## RPL4 Large ribosomal subunit protein uL4, Macaca fascicularis [Q4R5P9]

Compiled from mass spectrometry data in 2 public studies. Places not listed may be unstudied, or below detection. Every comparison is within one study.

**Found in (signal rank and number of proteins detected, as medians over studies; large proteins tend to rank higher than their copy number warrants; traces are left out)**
  cerebral cortex; #760 of 5300 (1 study)
  spinal cord; #930 of 5200 (1 study)

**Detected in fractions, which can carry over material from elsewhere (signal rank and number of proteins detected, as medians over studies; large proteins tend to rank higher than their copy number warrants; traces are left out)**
  cerebral cortex, synaptosomes; #2000 of 7900 (1 study)